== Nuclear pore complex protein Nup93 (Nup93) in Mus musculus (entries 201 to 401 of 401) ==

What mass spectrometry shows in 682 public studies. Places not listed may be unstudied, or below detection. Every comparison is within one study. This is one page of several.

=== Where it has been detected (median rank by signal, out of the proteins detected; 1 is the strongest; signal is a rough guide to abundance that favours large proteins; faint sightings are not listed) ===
- heart left ventricle [rank 1200 of 4600 (4 studies, 770 to 2400)]
- cortical thymic epithelial cells [rank 1000 of 2900 (1 study)]
- activated T cells [rank 880 of 2300 (1 study)]
- bEnd.3 cells [rank 1300 of 5300 (2 studies, 810 to 1900)]
- splenic CD4+ T cells [rank 760 of 1700 (1 study)]
- reticulocytes [rank 830 of 2000 (1 study)]
- marginal zone B cells [rank 1300 of 4900 (1 study)]
- splenic marginal zone B cells [rank 1300 of 4900 (1 study)]
- colon (Mus musculus with Citrobacter rodentium) [rank 1300 of 4700 (1 study)]
- metaphase II oocytes [rank 760 of 1600 (1 study)]
- circle of Willis [rank 1200 of 4000 (1 study)]
- mast cells [rank 1500 of 6600 (1 study)]
- heart endothelial cells [rank 540 of 820 (1 study)]
- sciatic nerve [rank 1500 of 6400 (5 studies, 710 to 2700)]
- pelvis [rank 1500 of 6100 (1 study)]
- Hoxb8-derived neutrophils [rank 1200 of 3900 (1 study)]
- splenic red pulp macrophages [rank 1500 of 6400 (1 study)]
- bone marrow [rank 1000 of 2600 (5 studies, 510 to 1700)]
- cardiomyocytes [rank 1500 of 5800 (2 studies, 990 to 2000)]
- hepatocytes [rank 1400 of 4900 (4 studies, 470 to 1700)]
- skeletal muscle endothelial cells [rank 560 of 810 (1 study)]
- thoracic aorta [rank 1800 of 7900 (1 study)]
- small cell lung cancer cells [rank 1500 of 5700 (1 study)]
- aorta [rank 1300 of 4400 (3 studies, 1100 to 1900)]
- lymph node fibroblastic reticular cells [rank 1100 of 2800 (1 study)]
- oocytes [rank 930 of 2000 (7 studies, 680 to 1100)]
- cortical GFP-negative cells [rank 1300 of 3900 (2 studies, 1200 to 1400)]
- hepatocellular carcinoma tumor [rank 690 of 1100 (1 study)]
- jejunum [rank 1500 of 5400 (3 studies, 1500 to 3400)]
- oocytes and preimplantation embryos [rank 1100 of 2600 (1 study)]
- lung [rank 1600 of 6000 (16 studies, middle half 950 to 1800)]
- type II pneumocytes [rank 850 of 1600 (1 study)]
- LSK hematopoietic stem and progenitor cells [rank 830 of 1500 (1 study)]
- synovial fluid cells [rank 1200 of 3100 (1 study)]
- submandibular gland [rank 1400 of 3900 (1 study)]
- C2C12 myoblasts [rank 920 of 1700 (1 study)]
- bone marrow-derived dendritic cells (Mus musculus with Murine coronavirus) [rank 1100 of 2600 (1 study)]
- dentate gyrus granule cell layer [rank 1400 of 3700 (1 study)]
- bone marrow-derived dendritic cells [rank 1200 of 2900 (2 studies, 970 to 1400)]
- skin [rank 1700 of 5500 (2 studies, 1500 to 1800)]
- lineage-negative bone marrow cells [rank 1400 of 4000 (1 study)]
- trachea [rank 760 of 1100 (1 study)]
- sublingual gland [rank 1400 of 3900 (1 study)]
- kidney [rank 1700 of 5800 (19 studies, middle half 1600 to 2000)]
- subcutaneous white adipose tissue [rank 1800 of 6100 (3 studies, 1200 to 3600)]
- glomerulus [rank 1700 of 5100 (4 studies, 940 to 2400)]
- stomach [rank 2100 of 7700 (3 studies, 840 to 2400)]
- Hoxb8-derived macrophages [rank 1700 of 5100 (2 studies, 1500 to 1800)]
- calvarial osteoblasts [rank 1700 of 4800 (1 study)]
- lens fiber cells [rank 1100 of 2300 (1 study)]
- prefrontal cortex [rank 1800 of 5600 (4 studies, 1100 to 2600)]
- retina [rank 1500 of 3800 (14 studies, middle half 1300 to 1900)]
- colon [rank 1700 of 4800 (7 studies, 1500 to 2400)]
- colon absorptive progenitor cells [rank 1000 of 1600 (1 study)]
- cultured microglia [rank 2100 of 7000 (1 study)]
- Hepa 1-6 cells [rank 1900 of 6100 (2 studies, 1300 to 2600)]
- GT1-7 cells [rank 1500 of 3700 (1 study)]
- cerebellum [rank 1900 of 6000 (7 studies, 1200 to 2600)]
- cecum [rank 1600 of 4200 (1 study)]
- Paneth cells (Mus musculus with Salmonella enterica) [rank 1700 of 4600 (1 study)]
- peritoneal macrophages [rank 2100 of 6800 (1 study)]
- subcutaneous adipose tissue [rank 2000 of 6200 (2 studies, 1700 to 2300)]
- Paneth cells [rank 1700 of 4600 (1 study)]
- colon crypt stem cells [rank 1000 of 1600 (1 study)]
- peripheral nerve [rank 1400 of 2900 (1 study)]
- 3T3-L1 adipocytes [rank 1400 of 3000 (1 study)]
- heart [rank 1800 of 4500 (23 studies, middle half 1500 to 2100)]
- cortical cultures [rank 1800 of 4200 (1 study)]
- C2C12 myotubes [rank 1700 of 3800 (3 studies, 1300 to 1800)]
- hippocampal neurons [rank 2400 of 7300 (2 studies, 2000 to 2800)]
- pancreas [rank 2400 of 7400 (2 studies, 2200 to 2600)]
- liver [rank 2100 of 5300 (67 studies, middle half 1500 to 2500)]
- cortex [rank 2100 of 5400 (2 studies, 1300 to 2900)]
- brain [rank 2200 of 5800 (34 studies, middle half 1600 to 2600)]
- epididymal white adipose tissue [rank 2100 of 5500 (4 studies, 1500 to 2600)]
- hippocampal CA pyramidal cell layer [rank 1800 of 3800 (1 study)]
- cortical cultures (Mus musculus with Human alphaherpesvirus 1) [rank 1900 of 4100 (1 study)]
- intestine [rank 2600 of 7600 (3 studies, 640 to 3700)]
- right atrium [rank 2200 of 5500 (2 studies, 2100 to 2300)]
- kidney tubules [rank 2300 of 6100 (2 studies, 2000 to 2700)]
- brown adipose tissue [rank 2200 of 5300 (6 studies, 1800 to 2800)]
- cerebral cortex [rank 2400 of 6300 (11 studies, middle half 1500 to 2800)]
- kidney (Mus musculus with Mouse kidney parvovirus) [rank 1400 of 2100 (1 study)]
- soleus muscle [rank 2100 of 4900 (4 studies, 1900 to 3100)]
- cultured hippocampal neurons [rank 2000 of 4400 (1 study)]
- hippocampus [rank 2200 of 5200 (23 studies, middle half 1600 to 3000)]
- left atrium [rank 2300 of 5300 (2 studies, 2200 to 2300)]
- aortic root [rank 1500 of 2400 (1 study)]
- brainstem [rank 2200 of 5000 (2 studies, 2100 to 2300)]
- primary neurons [rank 3000 of 9200 (1 study)]
- skeletal muscle [rank 2000 of 3800 (8 studies, middle half 1700 to 2300)]
- tendon [rank 1900 of 3600 (1 study)]
- hypothalamus [rank 2600 of 6300 (5 studies, 2200 to 3400)]
- pulmonary artery smooth muscle cells [rank 1500 of 2200 (1 study)]
- right ventricle [rank 2300 of 4900 (3 studies, 2300 to 2500)]
- muscle-tendon junction [rank 2000 of 3400 (1 study)]
- striatum [rank 2600 of 5700 (7 studies, 920 to 3500)]
- cortico-hippocampal neurons [rank 2100 of 3800 (1 study)]
- left ventricle [rank 2400 of 4900 (4 studies, 2300 to 2600)]
- primary hepatocytes [rank 2400 of 4900 (2 studies, 1700 to 3100)]
- alveolar macrophages [rank 2200 of 4000 (1 study)]
- olfactory bulb [rank 2200 of 3600 (3 studies, 1900 to 2600)]
- midbrain [rank 2600 of 5100 (1 study)]
- muscle [rank 2200 of 3500 (1 study)]
- spinal cord [rank 2200 of 3500 (3 studies, 2100 to 3600)]
- frontal cortex [rank 2700 of 5400 (2 studies)]
- gastrocnemius muscle [rank 2500 of 4100 (3 studies, 2400 to 2600)]
- dentate gyrus [rank 2800 of 4700 (1 study)]

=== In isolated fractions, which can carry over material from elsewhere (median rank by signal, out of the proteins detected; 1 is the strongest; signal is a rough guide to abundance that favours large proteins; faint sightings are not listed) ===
- mesothelial cells, membranes [rank 65 of 6000 (1 study)]
- small intestinal epithelial cells, membranes [rank 88 of 6400 (1 study)]
- C2C12 cells, nucleus [rank 91 of 5800 (1 study)]
- brain, pericentric heterochromatin [rank 81 of 2800 (1 study)]
- pluripotent stem cells, chromatin [rank 120 of 5600 (1 study)]
- liver, pericentric heterochromatin [rank 94 of 2100 (1 study)]
- epiblast stem cells, chromatin [rank 150 of 4000 (1 study)]
- early differentiated embryonic stem cells, chromatin [rank 180 of 4200 (1 study)]
- hepatic stellate cells, membranes [rank 220 of 3900 (1 study)]
- embryonic stem cells, nuclear extract [rank 210 of 3200 (2 studies, 130 to 290)]
- embryonic stem cells, chromatin [rank 240 of 3500 (5 studies, 120 to 430)]
- brain, nucleus [rank 220 of 3100 (1 study)]
- embryonic fibroblasts, chromatin gradient fraction 4 [rank 210 of 1900 (1 study)]
- liver, nucleus [rank 260 of 2800 (1 study)]
- embryonic fibroblasts, chromatin gradient fraction 5 [rank 130 of 570 (1 study)]
- embryonic stem cells, nucleus [rank 420 of 4200 (3 studies, 310 to 630)]
- stem cells, chromatin [rank 440 of 4300 (1 study)]
- leptotene/zygotene spermatocytes, chromatin [rank 290 of 1700 (1 study)]
- pancreas, soluble fraction [rank 480 of 4000 (1 study)]
- pachytene/diplotene/diakinesis spermatocytes, chromatin [rank 350 of 2000 (1 study)]
- forebrain excitatory neurons, nucleus [rank 360 of 2100 (1 study)]
- mesothelial cells, cytosol [rank 560 of 4200 (1 study)]
- SCLC cells, extracellular vesicles [rank 470 of 2300 (1 study)]
- embryonic stem cells, cytosol [rank 600 of 3300 (1 study)]
- C2C12 cells, cytoplasm [rank 900 of 6900 (1 study)]
- small intestinal epithelial cells, cytosol [rank 760 of 4900 (1 study)]
- embryonic stem cells, mitotic chromosomes [rank 630 of 3100 (1 study)]
- bone marrow, membranes [rank 1100 of 8500 (1 study)]
- cerebral cortex, synaptoneurosomes [rank 1200 of 8600 (1 study)]
- E0771 LM2 cells, plasma membrane [rank 720 of 3300 (1 study)]
- T-cell blasts, exosomes [rank 800 of 3100 (1 study)]
- heart left ventricle, soluble fraction [rank 940 of 3800 (1 study)]
- bone marrow, cytoplasm [rank 1300 of 7300 (1 study)]
- cancer-associated fibroblasts, culture medium [rank 960 of 3400 (1 study)]
- heart, membranes [rank 1200 of 4900 (1 study)]
- T-cell blasts, T-cell immunological synaptosomes [rank 960 of 3300 (1 study)]
- brain microvessels, microvascular fragments [rank 1800 of 9100 (1 study)]
- liver, nuclear extract [rank 1600 of 6500 (1 study)]
- gonadal white adipocytes, culture medium [rank 1800 of 6900 (1 study)]

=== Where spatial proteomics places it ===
- nucleus [kidney, liver, RAW264.7 cells]

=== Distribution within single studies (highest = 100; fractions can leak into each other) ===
- liver pericentric heterochromatin 100, brain pericentric heterochromatin 93, brain nucleus 31, liver nucleus 26
- microglia 100, BV-2 cells 57, cultured microglia 25
- bone marrow 100, spleen 95, lung 84, stomach 78, down to skeletal muscle 23
- dorsal root ganglion 100, paw skin 94, sciatic nerve 64, dorsal spinal cord 44
- fractions of neural stem cells: nucleus 100, whole 46, cytosol 23
- fractions of 4T1 cells: 2800 g pellet 100, blebbisomes 33, large extracellular vesicles 32, small extracellular vesicles 21, down to motile vesicles 8

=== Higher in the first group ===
- activated vs naive, in primary B cells from mouse lymph nodes: 1.7x (n=3)
- anti-IgM (40 h) vs naive, in B cells purified from lymph nodes of adult C57BL/6 mice: 1.7x (n=3)
- anti-IgM + anti-CD40 (40 h) vs naive, in B cells purified from lymph nodes of adult C57BL/6 mice: 1.7x (n=3)
- anti-IgM + anti-CD40 + IL-4 (40 h) vs naive, in B cells purified from lymph nodes of adult C57BL/6 mice: 1.8x (n=3)
- anti-IgM + IL-4 (40 h) vs naive, in B cells purified from lymph nodes of adult C57BL/6 mice: 1.6x (n=3)
- Igf2 GGCT motif deletion vs wild type, in C2C12 mouse myoblast cell lysates: 1.9x
- DSS colitis day 80 vs healthy, in decellularized extracellular matrix of colon from mice: 1.8x (n=5)
- 8 weeks high-fat diet vs 8 weeks regular chow, in epididymal visceral white adipose tissue of mice: 2.7x (n=5)
- 4 weeks high-fat diet then 4 weeks chow vs 8 weeks regular chow, in epididymal visceral white adipose tissue of mice: 2.7x (n=5)
- unilateral ureteral obstruction vs sham operation, in kidney of adult mice: 6.9x (n=5)
- Pkd1nl/nl vs wild type, in extracted fraction of kidneys from mice: 4.7x (n=4)
- hepatocyte-specific Atg7 knockout vs control, in cytoplasmic fraction of livers from 3-month-old C57BL/6 mice: 3.1x
- hepatocyte Atg7 knockout with p62 S351A vs control, in cytoplasmic fraction of livers from 3-month-old C57BL/6 mice: 2.3x
- Ndufs4 knockout vs non-targeting control, in allograft tumors of mouse melanoma cells grown in C57BL/6 mice: 1.4x (n=4)
- valinomycin vs vehicle, in mouse NIH-3T3 fibroblasts: 2.1x (n=3)
- 24 h 2D culture of primary hepatocytes vs whole liver, in primary hepatocytes isolated from liver of adult male C57BL/6NTac mice and 2D-cultured vs liver of adult male C57BL/6NTac mice: 2.9x (n=8)
- activated (CD11a-positive) vs control (CD11a-negative) CD4+ T cells, in P2rx7 knockout mice, in flow-sorted splenic CD4+ T cells from Plasmodium chabaudi-infected mice at day 6 of infection: 1.5x (n=3)

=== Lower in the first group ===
- Lactobacillus reuteri lysate vs untreated, day 8 of differentiation, in 3T3-L1 adipocytes differentiated in culture: 1.6x (n=4)
- 4 weeks vs 1 week of age, in kidney of C57BL/6J mice: 1.7x (n=10)
- p62 T352A knock-in vs p62 wild type, both with hepatocyte Atg7 knockout, in cytoplasmic fraction of livers from 3-month-old C57BL/6 mice: 3.5x
- IgE and IL-4 vs untreated, in cultured primary mouse mast cells: 1.8x (n=4)
- Pax6+/- mutant vs Pax6+/+ control, basal tears, in tears of adult female mice: 2.9x (n=5)

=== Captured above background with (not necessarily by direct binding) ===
- TurboID-expressing cells vs untransduced cells, both with biotin and PBS, in streptavidin pull-downs of biotinylated proteins from BV-2 mouse microglia expressing TurboID alone vs streptavidin pull-downs of biotinylated proteins from untransduced BV-2 mouse microglia: quantified only in TurboID PBS (n=3)
- Twinkle-K320E-APEX2 vs empty vector, in APEX2 proximity-labelling streptavidin pull-downs from mouse C2C12 myoblasts: quantified only in K320E-APEX2 (n=3)
- GFP-Eps8 pull-down vs GFP alone, both treated with 50 µM CK-666 for 1 h, in anti-GFP pull-downs from mouse CAD cells: quantified only in Eps8 CK-666 (n=5)
- CD5-OST pull-down vs wild-type control pull-down, anti-CD3 and anti-CD4 stimulation for 30 s, in Strep-Tactin pull-downs from short-term expanded primary CD4+ T cells of mice: quantified only in CD5 30 s (n=3)
- CD5-OST pull-down vs wild-type control pull-down, anti-CD3 and anti-CD4 stimulation for 300 s, in Strep-Tactin pull-downs from short-term expanded primary CD4+ T cells of mice: quantified only in CD5 300 s (n=3)
- anti-GR pull-down vs IgG pull-down, in wild-type cells, in anti-GR ChIP pull-downs from mouse embryonic fibroblasts: quantified only in wild-type GR (n=3)
- FLAG-Eif4a2 PTC pull-down vs empty FLAG vector, in anti-FLAG pull-downs from Eif4a2-knockout mouse embryonic stem cells: 3.2x (n=3)
- FLAG-Trnp1 pull-down vs untagged Trnp1 control, in anti-FLAG pull-downs from nuclear extracts of mouse P19 cells expressing Trnp1: 4.8x (n=3)
- SSBP1 antibody vs PABPC1 antibody, in antibody-guided proximity-labeling pull-downs from mouse RAW264.7 macrophage cells: 3.1x (n=3)

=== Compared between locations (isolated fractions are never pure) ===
- MoVes vs small EVs, in extracellular vesicles from mouse 4T1 breast cancer cells: 2.5x lower (n=3)
- MoVes vs large EVs, in extracellular vesicles from mouse 4T1 breast cancer cells: 4.8x lower (n=3)
- brain capillary fraction vs whole brain lysate, in Mus musculus: 2.3x higher (n=4)
- isolated brain endothelial cells vs full brain tissue, in Mus musculus: 4x higher (n=4)
- dorsal spinal cord vs dorsal root ganglia, in Mus musculus: 2.2x lower (n=6)
- kidney vs liver, ZT4, in Mus musculus nuclear extract: 1.8x lower (n=3)
- lung vs liver, ZT7, in Mus musculus nuclear extract: 2.6x lower (n=3)
- nucleus vs whole cell input, in mouse neural stem cells: 2.2x higher (n=4)
- nucleus vs cytosol, in mouse neural stem cells: 4.2x higher (n=4)
- outer nuclear layer vs photoreceptor segments, in control mice, in Mus musculus: 3.1x higher (n=6)
- TIS vs parental cell lysate, in Mus musculus T-cell blasts: 1.6x lower (n=3)
- exosomes vs parental cell lysate, in Mus musculus T-cell blasts: 2.6x lower (n=3)

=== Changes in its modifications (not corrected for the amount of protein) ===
- S52 phosphorylation (Q8BJ71): pilocarpine-induced status epilepticus vs mock treatment, both 4 h after, diazepam given to both, in hippocampus of adult male C57BL/6N mice: 2.5x higher (n=4)
- S52 phosphorylation (Q8BJ71): pilocarpine-induced status epilepticus vs mock treatment, both 24 h after, diazepam given to both, in hippocampus of adult male C57BL/6N mice: 1.7x higher (n=4)
- S66 phosphorylation (Q8BJ71): human ULK1 re-expression vs vector control, both starved in HBSS, in ULK1/ULK2 double knockout mouse embryonic fibroblasts: 12x higher (n=5)
- S767 phosphorylation (Q8BJ71): chronic insulin vs untreated, both insulin-stimulated, in mouse 3T3-L1 adipocytes differentiated in culture: 1.7x lower (n=4)